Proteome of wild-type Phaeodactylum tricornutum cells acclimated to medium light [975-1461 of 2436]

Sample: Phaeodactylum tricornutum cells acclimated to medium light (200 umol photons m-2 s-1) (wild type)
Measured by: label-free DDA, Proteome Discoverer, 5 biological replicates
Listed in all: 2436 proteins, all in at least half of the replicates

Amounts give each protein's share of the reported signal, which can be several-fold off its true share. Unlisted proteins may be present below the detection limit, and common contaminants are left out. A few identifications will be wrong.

gene	protein name	amount (ppm)
Phatr2_47332	Cytochrome c domain-containing protein	85
Phatr2_51511	Uncharacterized protein	85
Phatr2_25420	DNA-directed RNA polymerases I, II, and III subunit RPABC1	84
Phatr2_51757	submitted name: Cytochrome P450	84
Phatr2_49815	Uncharacterized protein	84
Phatr2_44364	Golgi SNAP receptor complex member 1	84
Phatr2_43746	CSC1/OSCA1-like cytosolic domain-containing protein	84
Phatr2_41850	AAA+ ATPase domain-containing protein	84
PHATRDRAFT_30770	Cytochrome b5	84
Phatr2_38175	Uncharacterized protein	84
Phatr2_44606	Mitochondrial import inner membrane translocase subunit tim16	83
Phatr2_10025	ATP phosphoribosyltransferase	83
Phatr2_42018	Ferredoxin--NADP(+) reductase	83
Phatr2_29423	Selenoprotein O	83
rps20	Small ribosomal subunit protein bS20c	82
PHATRDRAFT_48286	Plant heme peroxidase family profile domain-containing protein	82
Phatr2_48198	Uncharacterized protein	82
Phatr2_23811	Methylthioribose-1-phosphate isomerase	82
Phatr2_49081	Man1/Src1 C-terminal domain-containing protein	82
Phatr2_12538	RING-type E3 ubiquitin transferase	82
Phatr3_J45461	Uncharacterized protein	82
Phatr2_55177	submitted name: Spermine/spermidine synthase	82
Phatr2_13662	Transmembrane 9 superfamily member	82
Phatr2_26173	Uncharacterized protein	82
Phatr2_31846	Prolyl 4-hydroxylase alpha subunit domain-containing protein	81
Phatr2_42255	NADP-dependent oxidoreductase domain-containing protein	81
Phatr2_29967	Importin N-terminal domain-containing protein	81
Phatr2_9462	Uncharacterized protein	80
Phatr2_44949	Uncharacterized protein	80
Phatr2_28620	NADH dehydrogenase [ubiquinone] 1 alpha subcomplex subunit 13	80
Phatr2_45998	Proteasome subunit alpha type	80
Phatr2_25331	Phenylalanine--tRNA ligase	80
Phatr2_26980	CCT-alpha	80
Phatr2_45682	L domain-like protein	80
Phatr2_50544	Transmembrane protein	79
Phatr2_19324	Imidazole glycerol phosphate synthase hisHF	79
Phatr2_18246	3-phosphoshikimate 1-carboxyvinyltransferase	79
Phatr2_18228	Triosephosphate isomerase	79
Phatr2_42776	Arf-GAP domain-containing protein	79
PHATRDRAFT_26256	Adenylosuccinate synthetase	79
Phatr2_11652	Translation initiation factor IF-3	79
Phatr2_8045	Peptidylprolyl isomerase	79
Phatr2_44060	DUF6824 domain-containing protein	79
Phatr2_22919	Uncharacterized protein	79
Phatr2_42981	peptidylprolyl isomerase	79
Phatr2_50796	Eukaryotic peptide chain release factor subunit 1	78
Phatr2_30394	Calmodulin	78
Phatr2_48802	Rhodanese domain-containing protein	78
Phatr2_47099	Translocation protein SEC62	78
Phatr2_54319	Peptidase S1 domain-containing protein	77
Phatr2_45443	Carbonic anhydrase	77
Phatr2_43611	Major facilitator superfamily (MFS) profile domain-containing protein	77
Phatr2_40933	ATP-dependent Clp protease proteolytic subunit	77
Phatr2_34093	Uncharacterized protein	77
Phatr2_48778	ACB domain-containing protein	77
Phatr2_46468	Uncharacterized protein	77
Phatr2_42712	RanBD1 domain-containing protein	76
Phatr2_30615	Peptidylprolyl isomerase	76
Phatr2_40430	Dihydrolipoyllysine-residue succinyltransferase	76
Phatr2_47936	TOG domain-containing protein	76
PHATRDRAFT_bd1649	Uncharacterized protein	76
Phatr2_49881	Kelch repeat protein	76
Phatr2_50034	CTP synthase	75
Phatr2_50387	PDZ GRASP-type domain-containing protein	75
PHATRDRAFT_bd1725	submitted name: GrpE protein, HSP90 cofactor, chloroplast targeted	75
Phatr2_43830	submitted name: Vacuolar protein sorting-associated protein 35	75
Phatr2_47461	Uncharacterized protein	75
Phatr2_44393	Uncharacterized protein	74
Phatr2_47811	Uncharacterized protein	73
Phatr2_48946	submitted name: 2-hydroxyacid dehydrogenase	73
Phatr2_39681	submitted name: 3-hydroxyacyl-coenzyme A dehydrogenase	73
Phatr2_14426	Cell division protein FtsZ	73
Phatr2_10835	Translation initiation factor IF-2, chloroplastic	72
Phatr2_48359	PsbP C-terminal domain-containing protein	72
Phatr2_43261	submitted name: Protein fucoxanthin chlorophyll a/c protein	72
Phatr2_38433	Gamma-soluble NSF attachment protein	71
Phatr2_10593	ATP-dependent Clp protease proteolytic subunit	71
Phatr2_14472	Ankyrin repeat protein	71
Phatr2_1372	Glycoside hydrolase family 5 domain-containing protein	71
Phatr2_37443	Uncharacterized protein	71
Phatr2_38124	Uncharacterized protein	71
Phatr2_50464	Rubredoxin-like domain-containing protein	70
PHATRDRAFT_bd870	Aminotransferase class I/classII large domain-containing protein	70
Phatr2_17198	Isoleucyl-tRNA synthetase	70
Phatr2_37367	3-oxoacyl-[acyl-carrier-protein] synthase	70
Phatr2_34908	Uncharacterized protein	70
Phatr2_42980	Uncharacterized protein	70
Phatr2_43817	Uncharacterized protein	70
Phatr2_51277	Uncharacterized protein	69
Phatr2_11953	Large ribosomal subunit protein bL28m	69
Phatr2_38227	Uncharacterized protein	69
Phatr2_15180	Uncharacterized protein	69
Phatr3_EG02544	Uncharacterized protein	69
Phatr2_28068	submitted name: Beta-ketoacyl-CoA thiolase	69
Phatr2_49387	RRM domain-containing protein	69
PHATRDRAFT_bd1023	Cytochrome c peroxidase, mitochondrial	68
Phatr2_30690	Divinyl chlorophyllide a 8-vinyl-reductase, chloroplastic	68
Phatr2_49189	Glutathione transferase	68
Phatr2_15019	tRNA/rRNA methyltransferase SpoU type domain-containing protein	68
Phatr2_35513	Large ribosomal subunit protein bL12 C-terminal domain-containing protein	68
Phatr2_52198	submitted name: Regulatory proteasome non-atpase subunit 6	68
Phatr2_21030	V-type proton ATPase subunit	67
Phatr2_34275	Uncharacterized protein	67
Phatr2_41031	submitted name: Transport protein Sec61 alpha subunit	67
Phatr2_42590	SET domain-containing protein	67
Phatr2_42002	Transmembrane 9 superfamily member	67
Phatr2_54855	t-SNARE coiled-coil homology domain-containing protein	67
Phatr2_33907	Uncharacterized protein	67
Phatr2_44899	Uncharacterized protein	67
Phatr2_8755	Asparagine--tRNA ligase	67
Phatr2_33639	Uncharacterized protein	67
Phatr2_12155	Protochlorophyllide reductase	67
Phatr2_10782	RNA helicase	66
Phatr2_7801	Transcription factor CBF/NF-Y/archaeal histone domain-containing protein	66
Phatr2_45122	AAA+ ATPase domain-containing protein	66
Phatr2_28730	Peptidyl-prolyl cis-trans isomerase	66
Phatr2_46285	DWNN domain-containing protein	66
Phatr2_12354	Large ribosomal subunit protein bL12 C-terminal domain-containing protein	66
Phatr2_12620	Vesicle-fusing ATPase	66
Phatr2_45376	Tyrosine specific protein phosphatases domain-containing protein	66
Phatr2_54708	Uncharacterized protein	65
Phatr2_21430	T-complex protein 1 subunit epsilon	65
Phatr2_43274	RRM domain-containing protein	65
Phatr2_48316	Ribosome recycling factor domain-containing protein	65
Phatr2_38891	histidinol-phosphate transaminase	65
Phatr2_14792	Phosphoglycerate kinase	65
Phatr2_22095	Uncharacterized protein	65
Phatr2_52619	submitted name: Purine permease	65
Phatr2_13365	protein-serine/threonine phosphatase	65
Phatr2_42990	EGF-like domain-containing protein	65
Phatr2_10963	Ubiquitin fusion degradation protein	65
Phatr2_13789	GTP:AMP phosphotransferase, mitochondrial	65
Phatr2_3262	Phospholipid/glycerol acyltransferase domain-containing protein	65
Phatr2_45592	Phosphoglycerate dehydrogenase	64
Phatr2_8976	Eukaryotic translation initiation factor 4C	64
Phatr2_36927	Ribosomal RNA-processing protein 14/surfeit locus protein 6 C-terminal domain-containing protein	64
Phatr2_29174	Importin subunit alpha	64
Phatr2_46439	Uncharacterized protein	64
Phatr2_47531	WW domain-containing protein	64
rpl18	Large ribosomal subunit protein uL18c	64
Phatr2_46834	Uncharacterized protein	64
Phatr2_17772	Formylglycinamide ribonucleotide amidotransferase	64
Phatr2_43676	Uncharacterized protein	63
Phatr2_44474	submitted name: p2B, P type ATPase	63
Phatr2_41845	submitted name: Hydroxymethylbutenyl diphosphate reductase	63
Phatr2_12373	Electron transfer flavoprotein subunit alpha	63
Phatr2_48203	Chromatin target of PRMT1 protein C-terminal domain-containing protein	62
Phatr2_43143	PITH domain-containing protein	62
Phatr3_EG02656	Uncharacterized protein	62
Phatr2_12233	Cytochrome b-c1 complex subunit Rieske, mitochondrial	62
Phatr2_49879	Plastid lipid-associated protein/fibrillin conserved domain-containing protein	62
Phatr2_50156	Uncharacterized protein	61
Phatr2_46502	Uncharacterized protein	61
Phatr2_15689	Mitochondrial processing peptidase	61
Phatr2_42897	Uncharacterized protein	61
Phatr2_49608	submitted name: FeS assembly protein suf	61
Phatr2_54420	Uncharacterized protein	61
Phatr3_EG02664	t-SNARE coiled-coil homology domain-containing protein	61
Phatr2_33885	Eukaryotic translation initiation factor 3 subunit K	61
Phatr2_23547	Prolyl-tRNA synthetase	61
Phatr2_48508	Signal recognition particle subunit SRP72	61
Phatr2_42788	Uncharacterized protein	61
Phatr2_49897	Proteasome alpha-type subunits domain-containing protein	61
Phatr2_23059	Aspartate transaminase	60
PHATRDRAFT_bd626	Hsp90 chaperone protein kinase-targeting subunit	60
Phatr2_42872	Uncharacterized protein	60
Phatr3_EG02490	Chalcone isomerase domain-containing protein	60
Phatr2_45935	Uncharacterized protein	59
Phatr2_50556	Uncharacterized protein	59
Phatr3_EG02578	TOG domain-containing protein	59
Phatr2_44311	Uncharacterized protein	59
Phatr2_43169	NAD-dependent epimerase/dehydratase domain-containing protein	59
Phatr2_12174	Uncharacterized protein	59
Phatr2_48439	Uncharacterized protein	59
Phatr2_47217	Uncharacterized protein	58
Phatr2_35089	Uncharacterized protein	58
Phatr2_12366	RRM domain-containing protein	58
Phatr2_43154	Uncharacterized protein	58
Phatr2_43176	NOT2/NOT3/NOT5 C-terminal domain-containing protein	58
Phatr2_10319	Uncharacterized protein	58
Phatr2_44343	Uncharacterized protein	58
Phatr2_29309	Membrane alanyl aminopeptidase	58
Phatr2_36362	Peptidylprolyl isomerase	58
Phatr2_8926	Phenylalanine--tRNA ligase alpha subunit	58
Phatr2_46282	Uncharacterized protein	58
Phatr2_15068	Coproporphyrinogen oxidase	57
Phatr2_44091	Right handed beta helix domain-containing protein	57
Phatr2_47449	50S ribosomal protein L9, chloroplastic	57
Phatr2_40158	Uncharacterized protein	57
Phatr2_31827	Uncharacterized protein	57
Phatr2_47430	DNA-directed RNA polymerase RBP11-like dimerisation domain-containing protein	57
Phatr2_52304	Uncharacterized protein	57
Phatr2_32803	AAA+ ATPase domain-containing protein	57
Phatr2_22974	Acetyl-coenzyme A synthetase	57
Phatr2_48730	Uncharacterized protein	57
Phatr3_EG02638	Proteasome subunit alpha type	57
Phatr2_32559	ABC transporter domain-containing protein	57
Phatr2_45148	DIX domain-containing protein	57
Phatr2_43856	Fungal lipase-type domain-containing protein	57
Phatr2_34994	Uncharacterized protein	56
Phatr3_EG02515	RNA helicase	56
Phatr2_49508	Sirohydrochlorin cobaltochelatase	56
Phatr2_16334	Uncharacterized protein	56
Phatr2_35974	Uncharacterized protein	56
Phatr2_19300	submitted name: Regulatory proteasome non-atpase subunit 2	56
Phatr2_25000	acireductone dioxygenase (Fe(2+)-requiring)	56
Phatr2_37171	Chalcone isomerase domain-containing protein	55
Phatr2_46363	BCNT-C domain-containing protein	55
Phatr2_25360	submitted name: Short-chain dehydrogenase/reductase acting with NAD or NADP as acceptor	55
Phatr2_32219	Uncharacterized protein	55
IDH1	Isocitrate dehydrogenase [NAD(+)] 1, mitochondrial	55
Phatr2_14260	4Fe-4S ferredoxin-type domain-containing protein	55
Phatr2_29196	Proliferating cell nuclear antigen	55
Phatr2_54869	Uncharacterized protein	54
Phatr2_34590	Uncharacterized protein	54
Phatr2_54591	SEC7 domain-containing protein	54
Phatr2_49026	Glycosyltransferase 2-like domain-containing protein	54
Phatr2_33675	Uncharacterized protein	54
Phatr2_42836	Kelch repeat-containing protein	54
Phatr2_5512	Alanine racemase N-terminal domain-containing protein	54
Phatr2_10148	Uncharacterized protein	54
Phatr2_51430	Glutamyl-tRNA synthetase	54
Phatr2_38299	Uncharacterized protein	54
Phatr2_43944	NADH dehydrogenase [ubiquinone] flavoprotein 1, mitochondrial	54
Phatr2_27659	50S ribosomal protein L17	53
rps17	Small ribosomal subunit protein uS17c	53
Phatr2_1341	Glucose-methanol-choline oxidoreductase N-terminal domain-containing protein	53
Phatr2_9005	AAA+ ATPase domain-containing protein	53
Phatr2_36743	Ribonucloprotein	53
Phatr2_12144	Ribosome assembly factor mrt4	53
Phatr2_43509	Uncharacterized protein	53
Phatr2_54190	submitted name: Annexin	53
Phatr2_26515	Cytochrome c domain-containing protein	53
Phatr2_34899	Uncharacterized protein	52
Phatr2_33731	Plastid lipid-associated protein/fibrillin conserved domain-containing protein	52
Phatr2_43285	Uncharacterized protein	52
Phatr2_41667	Autophagy-related protein 3	52
Phatr2_13160	Squalene synthase	52
Phatr2_43900	ER membrane protein complex subunit 1	52
Phatr2_47001	PH domain-containing protein	52
Phatr2_11593	Uncharacterized protein	52
Phatr2_32916	HAD family hydrolase	52
Phatr2_16281	RRM domain-containing protein	51
Phatr2_35304	Gamma carbonic anhydrase family protein	51
Phatr2_46126	Protein YOP1	51
Phatr2_21296	Biotin synthase	51
Phatr2_13331	PDZ domain-containing protein	51
Phatr2_47569	Uncharacterized protein	51
Phatr2_33767	Uncharacterized protein	51
Phatr2_16606	Rubredoxin-like domain-containing protein	51
Phatr2_31440	Acyl carrier protein	51
Phatr2_43957	Uncharacterized protein	51
Phatr2_46461	Homoserine kinase	51
Phatr2_55198	Dolichyl-diphosphooligosaccharide--protein glycotransferase	51
Phatr2_18620	Charged multivesicular body protein 5	51
Phatr2_42848	S5 DRBM domain-containing protein	51
Phatr2_15186	Alanine--tRNA ligase	51
Phatr2_25752	Transmembrane 9 superfamily member	51
Phatr2_45205	Uncharacterized protein	51
Phatr2_46491	Uncharacterized protein	50
Phatr2_12779	DNA-directed RNA polymerase RBP11-like dimerisation domain-containing protein	50
Phatr2_40656	Uncharacterized protein	50
Phatr2_33952	Uncharacterized protein	50
Phatr2_45515	NAD(P)-binding domain-containing protein	50
Phatr2_19647	Ribosome production factor 2 homolog	50
Phatr2_19901	ATP-sulfurylase	50
Phatr2_11722	tyrosine--tRNA ligase	50
Phatr2_12989	NarL family transcriptional regulator	50
Phatr2_44400	Uncharacterized protein	50
Phatr2_42754	RRM domain-containing protein	49
Phatr2_48704	Methyltransferase domain-containing protein	49
Phatr2_49642	Uncharacterized protein	49
Phatr2_15089	submitted name: Thioredoxin h	49
Phatr2_37671	NADPH-dependent FMN reductase-like domain-containing protein	49
Phatr2_22525	submitted name: Ubiquitin conjugating enzyme E2	49
Phatr2_42570	Ribosomal RNA-processing protein 12-like conserved domain-containing protein	49
Phatr2_1840	Amidophosphoribosyltransferase	49
Phatr2_42891	Uncharacterized protein	49
Phatr2_14032	RNA helicase	49
Phatr2_49719	Coiled-coil domain-containing protein 86	49
Phatr2_7349	H/ACA ribonucleoprotein complex subunit	49
Phatr2_15140	submitted name: Bifunctional trehalose-6-phosphate synthase	49
Phatr3_EG02635	PROP1-like PPR domain-containing protein	49
Phatr2_13360	RRM domain-containing protein	48
Phatr2_43181	Uncharacterized protein	48
Phatr2_34681	NAD-dependent epimerase/dehydratase domain-containing protein	48
rps14	Small ribosomal subunit protein uS14c	48
Phatr2_41645	NADH:ubiquinone oxidoreductase-like 20kDa subunit domain-containing protein	48
Phatr2_48305	Transmembrane protein	48
Phatr2_13076	Formate/nitrite transporter	48
Phatr2_30365	Nucleolar GTP-binding protein 1	48
Phatr2_36080	PPIase cyclophilin-type domain-containing protein	48
Phatr2_48385	Uncharacterized protein	47
Phatr2_30003	Proteasome endopeptidase complex	47
Phatr2_43158	Uncharacterized protein	47
Phatr2_23497	ABC transporter domain-containing protein	47
Phatr2_45947	Acetyl-CoA C-acyltransferase	47
Phatr2_7358	Large ribosomal subunit protein uL11m	47
Phatr2_19103	Ribosomal protein S16	47
Phatr2_1155	Proline dehydrogenase	47
Phatr2_50189	ADP,ATP carrier protein	47
Phatr2_48179	Uncharacterized protein	47
Phatr2_43127	Uncharacterized protein	47
Phatr2_46662	Uncharacterized protein	47
Phatr2_22797	ER membrane protein complex subunit 3	47
Phatr2_12171	Ferredoxin-thioredoxin reductase subunit B	47
Phatr2_48676	SAP domain-containing protein	46
Phatr2_50493	H15 domain-containing protein	46
Phatr2_43097	Prolyl-tRNA synthetase	46
Phatr2_13691	t-SNARE coiled-coil homology domain-containing protein	46
Phatr2_24865	submitted name: Regulatory proteasome non-atpase subunit 5	46
Phatr2_42835	NAD(P)-binding domain-containing protein	46
Phatr2_18239	FACT complex subunit	46
Phatr2_49627	Small ribosomal subunit protein mS33	46
Phatr2_43945	PsbP C-terminal domain-containing protein	46
Phatr2_45278	TFIIS N-terminal domain-containing protein	45
Phatr2_25067	Calmodulin	45
Phatr2_34010	Aminotransferase class I/classII large domain-containing protein	45
Phatr2_49437	submitted name: Nucleoside-diphosphate-sugar epimerases-like protein	45
Phatr2_18808	Flagellar associated protein	45
Phatr2_46830	submitted name: Delta 5 fatty acid desaturase	45
Phatr2_43954	Heterogeneous nuclear ribonucleoprotein Q acidic domain-containing protein	45
Phatr2_14994	Glutamine--fructose-6-phosphate transaminase (isomerizing)	45
Phatr2_37615	submitted name: Glutaredoxin	45
Phatr2_48245	Uncharacterized protein	44
Phatr2_33768	Uncharacterized protein	44
Phatr2_11174	Xaa-Pro aminopeptidase	44
Phatr2_38526	Gamma-glutamylcyclotransferase	44
Phatr2_27972	Thioredoxin domain-containing protein	44
Phatr2_48876	ABC transporter domain-containing protein	44
Phatr2_25769	submitted name: Delta 12 fatty acid desaturase	44
Phatr2_46897	TCTP domain-containing protein	44
Phatr2_48761	Uncharacterized protein	44
Phatr2_44554	HMG box domain-containing protein	44
Phatr2_44467	Exocyst complex component Sec3 C-terminal domain-containing protein	44
Phatr2_48524	Thylakoid membrane protein	44
Phatr2_54751	Dynamin GTPase	44
PHATRDRAFT_bd1655	Amino acid transporter transmembrane domain-containing protein	43
Phatr2_48195	Uncharacterized protein	43
Phatr2_21557	Brix domain-containing protein	43
Phatr2_46347	Uncharacterized protein	43
Phatr2_45285	Calponin-homology (CH) domain-containing protein	43
Phatr2_35156	NADH dehydrogenase [ubiquinone] 1 beta subcomplex subunit 11, mitochondrial	43
Phatr2_49779	Uncharacterized protein	43
Phatr2_38283	Uncharacterized protein	43
Phatr2_3046	Uncharacterized protein	43
Phatr2_54066	Vesicle-trafficking protein SEC22b	43
Phatr2_50014	PPIase cyclophilin-type domain-containing protein	43
Phatr2_31447	Uncharacterized protein	43
Phatr2_40877	Uncharacterized protein	43
Phatr2_36211	Uncharacterized protein	42
Phatr2_45008	Protein kinase domain-containing protein	42
Phatr2_38948	Uncharacterized protein	42
Phatr2_42746	Uncharacterized protein	42
Phatr2_22404	Pyruvate kinase	42
Phatr2_9816	submitted name: Copine 1	42
Phatr2_46690	Uncharacterized protein	42
Phatr2_48694	Homoserine dehydrogenase	42
Phatr2_45527	Proteasome maturation factor UMP1	42
Phatr2_43725	Uncharacterized protein	42
Phatr2_54872	submitted name: Metacaspase	41
Phatr2_39660	Oxidoreductase FAD/NAD(P)-binding domain-containing protein	41
Phatr2_48879	Uncharacterized protein	41
Phatr2_42858	Exocyst complex subunit EXOC6/Sec15 C-terminal domain-containing protein	41
Phatr2_17238	p-aminobenzoic acid synthase	41
Phatr2_9653	SET domain-containing protein	41
Phatr2_46937	Uncharacterized protein	41
Phatr2_42329	Uncharacterized protein	41
Phatr2_35185	signal-recognition-particle GTPase	41
Phatr2_13396	Uncharacterized protein	41
Phatr2_39627	Arsenite methyltransferase	41
Phatr2_17401	Dihydrolipoamide acetyltransferase component of pyruvate dehydrogenase complex	41
Phatr2_44357	Uncharacterized protein	41
Phatr2_31156	Dynein heavy chain, cytoplasmic	40
Phatr2_35336	Uncharacterized protein	40
Phatr2_38736	Uncharacterized protein	40
Phatr2_47010	WW domain-containing protein	40
Phatr2_46248	AMP-dependent synthetase/ligase domain-containing protein	40
Phatr2_24493	Eukaryotic translation initiation factor 6	40
Phatr2_19568	RuvB-like helicase	40
Phatr2_38705	PDZ domain-containing protein	40
Phatr2_14401	Isocitrate lyase	40
Phatr2_34815	Uncharacterized protein	40
Phatr2_36846	NADH:ubiquinone oxidoreductase intermediate-associated protein 30 domain-containing protein	40
Phatr2_44399	Uncharacterized protein	40
Phatr2_49297	Uncharacterized protein	40
Phatr3_EG02533	DUF6824 domain-containing protein	40
Phatr2_47434	SPX domain-containing protein	39
Phatr2_36139	Fumarate hydratase	39
Phatr2_50592	Uncharacterized protein	39
Phatr2_8518	Sm domain-containing protein	39
Phatr2_46483	PDZ domain-containing protein	39
Phatr2_45401	PX domain-containing protein	39
Phatr2_43657	Membrane insertase YidC/Oxa/ALB C-terminal domain-containing protein	39
Phatr2_49647	Uncharacterized protein	39
Phatr2_34712	Uncharacterized protein	39
Phatr2_17948	submitted name: Chromatin assembly factor subunit c	39
Phatr2_50451	Uncharacterized protein	38
Phatr2_50914	NADH:flavin oxidoreductase/NADH oxidase N-terminal domain-containing protein	38
Phatr2_21485	Eukaryotic translation initiation factor 3 subunit E	38
Phatr2_31544	4a-hydroxytetrahydrobiopterin dehydratase	38
Phatr2_46356	Uncharacterized protein	38
Phatr2_48895	Uncharacterized protein	38
Phatr2_50146	Amino acid transporter transmembrane domain-containing protein	38
Phatr2_37958	Uncharacterized protein	38
Phatr2_49734	Methyltransferase domain-containing protein	38
Phatr2_9372	ABC transporter domain-containing protein	38
Phatr2_43643	Uncharacterized protein	38
Phatr2_43671	Protein YOP1	37
Phatr2_28585	Branched-chain-amino-acid aminotransferase	37
Phatr2_45043	Uncharacterized protein	37
Phatr2_33543	PDZ domain-containing protein	37
Phatr2_47670	Transmembrane 9 superfamily member	37
Phatr2_26970	NADH:ubiquinone reductase (non-electrogenic)	37
Phatr2_31133	V-type proton ATPase subunit F	37
Phatr2_37596	Protein LTV1 homolog	37
Phatr2_46740	HMG box domain-containing protein	37
Phatr2_45227	Uncharacterized protein	37
Phatr2_43224	Sulfhydryl oxidase	37
Phatr2_45277	3-hydroxyisobutyryl-CoA hydrolase, mitochondrial	37
Phatr2_49567	HSF-type DNA-binding domain-containing protein	37
Phatr2_45518	Uncharacterized protein	37
Phatr2_8982	Phosphoglycerate mutase	37
Phatr2_48426	Uncharacterized protein	36
Phatr2_7639	Fe-S metabolism associated domain-containing protein	36
Phatr2_12868	SUI1 domain-containing protein	36
Phatr2_14366	Mitochondrial carrier protein	36
Phatr2_43063	Uncharacterized protein	36
Phatr2_31407	Coenzyme Q-binding protein COQ10 START domain-containing protein	36
secA	Protein translocase subunit SecA	36
Phatr2_43996	PSP1 C-terminal domain-containing protein	36
Phatr2_54151	submitted name: Long chain acyl-CoA synthetase	35
Phatr2_25521	Uncharacterized protein	35
Phatr2_12587	Transmembrane 9 superfamily member	35
Phatr2_49522	Parahox neighbor	35
Phatr2_39243	Uncharacterized protein	35
Phatr2_37723	DNA polymerase delta small subunit	35
Phatr2_47951	SGF29 C-terminal domain-containing protein	35
Phatr2_11843	Uncharacterized protein	35
Phatr2_34391	COX assembly mitochondrial protein	35
Phatr2_42673	Protein transport protein SEC23	35
Phatr2_46321	PRA1 family protein	35
Phatr2_36880	Uncharacterized protein	35
Phatr2_31866	Large ribosomal subunit protein uL23m	35
Phatr2_47562	PDZ domain-containing protein	35
PHATRDRAFT_22622	Translation factor GUF1 homolog, mitochondrial	35
Phatr2_9894	30S ribosomal protein S9, chloroplastic	35
Phatr2_48485	Uncharacterized protein	35
Phatr2_9910	submitted name: Regulatory proteasome non-atpase subunit 7	35
Phatr2_46726	CAP-Gly domain-containing protein	35
Phatr2_3311	Cysteine synthase	35
Phatr2_44472	Uncharacterized protein	34
Phatr2_36198	E2 ubiquitin-conjugating enzyme	34
Phatr2_3578	Pseudouridine synthase I TruA alpha/beta domain-containing protein	34
Phatr2_4266	Uncharacterized protein	34
Phatr2_20773	Uncharacterized protein	34
Phatr2_42931	Pirin	34
Phatr2_30667	BolA-like protein	34
Phatr2_16243	ApaG domain-containing protein	34
Phatr2_33658	RRM domain-containing protein	34
Phatr2_15472	MIR domain-containing protein	34
Phatr2_17332	Band 7 domain-containing protein	34
PHATRDRAFT_bd552	Arginyl-tRNA synthetase	34
Phatr2_16603	Eukaryotic translation initiation factor 5B	34
Phatr2_39714	Uncharacterized protein	34
Phatr2_48533	Uncharacterized protein	33
Phatr2_10865	Cyclic nucleotide-binding domain-containing protein	33
Phatr2_47970	Uncharacterized protein	33
Phatr2_9011	Peptidyl-prolyl cis-trans isomerase	33
Phatr2_8744	submitted name: Seduheptulose bisphosphatase	33
Phatr2_38166	Uncharacterized protein	33
Phatr2_50136	HSF-type DNA-binding domain-containing protein	33
Phatr2_44894	Helicase-associated domain-containing protein	33
Phatr2_47363	HpcH/HpaI aldolase/citrate lyase domain-containing protein	33
Phatr2_54590	submitted name: Tic22 protein	33
Phatr2_42726	Ribonucleoside-diphosphate reductase	33
Phatr2_45591	Uncharacterized protein	33
Phatr2_43737	submitted name: Phytanoyl-coa dioxygenase	32
Phatr2_22418	Catalase	32
Phatr2_18899	Serine/threonine-protein phosphatase	32
Phatr2_49771	Phosphoinositide phospholipase C	32
Phatr2_48381	Uncharacterized protein	32
Phatr2_3369	submitted name: Galactokinase	32
Phatr3_EG02591	Uncharacterized protein	32
Phatr2_18345	Carboxyvinyl-carboxyphosphonate phosphorylmutase	32
Phatr2_39131	Ribosomal protein S6	32
Phatr2_35065	submitted name: Regulatory proteasome non-atpase subunit 9	32